Title: Zea mays AAA+ ATPase domain-containing protein (LOC100147734)

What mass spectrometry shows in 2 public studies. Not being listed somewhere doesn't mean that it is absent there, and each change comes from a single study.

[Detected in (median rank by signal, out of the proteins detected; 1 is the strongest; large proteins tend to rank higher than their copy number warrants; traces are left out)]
  leaf | no. 320 of 1400 (2 studies, 150 to 480)

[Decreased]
  PEG osmotic stress vs control in tolerant line — leaves of popcorn maize seedlings of the osmotic-tolerant inbred line 1824-2 — 3.6x (n=3)
  PEG osmotic stress vs control in sensitive line — leaves of popcorn maize seedlings of the osmotic-sensitive inbred line 1877-3 — 12x (n=3)